## hscA, Fe-S protein assembly chaperone HscA, Vibrio parahaemolyticus

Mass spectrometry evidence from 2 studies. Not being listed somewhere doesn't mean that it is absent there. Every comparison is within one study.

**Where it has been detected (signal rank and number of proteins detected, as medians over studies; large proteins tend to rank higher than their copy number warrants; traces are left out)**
* cultured cells	rank 300 of 2200 (1 study)
* biofilm	rank 280 of 1600 (1 study)

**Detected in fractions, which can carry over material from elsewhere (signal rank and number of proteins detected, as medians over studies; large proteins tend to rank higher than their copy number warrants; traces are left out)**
* cultured cells, culture medium	rank 160 of 790 (1 study)